Timp1 (Metalloproteinase inhibitor 1) in Rattus norvegicus

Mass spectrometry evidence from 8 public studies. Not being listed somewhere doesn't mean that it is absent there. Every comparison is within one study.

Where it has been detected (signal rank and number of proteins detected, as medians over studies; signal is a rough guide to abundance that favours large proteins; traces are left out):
  prostate	rank 810 of 3900 (1 study)
  urine	rank 980 of 1900 (1 study)
  bone marrow mesenchymal stromal cells	rank 3300 of 7300 (1 study)
  cardiomyocytes	rank 2600 of 4000 (1 study)

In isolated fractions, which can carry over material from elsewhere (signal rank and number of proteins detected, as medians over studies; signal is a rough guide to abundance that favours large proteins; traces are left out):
  neonatal ventricular myocytes, culture medium	rank 93 of 620 (1 study)

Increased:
  left ventricle of heart of adult male Wistar rats; LPS-induced septic shock vs saline control: quantified only in septic shock (n=6)
  lung tissue of rats; 3 h after oleic acid vs before treatment: 5.9-fold (n=3)
  lung tissue of rats; 6 h after oleic acid vs before treatment: 14-fold (n=3)
  lung tissue of rats; 24 h after oleic acid vs before treatment: 8.9-fold (n=3)

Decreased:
  angiotumoroids of primary rat breast tumor cells co-cultured with adipose-derived microvascular fragments in low-attachment culture vs spheroids of rat adipose-derived microvascular fragments grown in low-attachment culture; angiotumoroid (tumor cells plus microvascular fragments) vs microvascular fragment spheroid: 2.6-fold (n=4)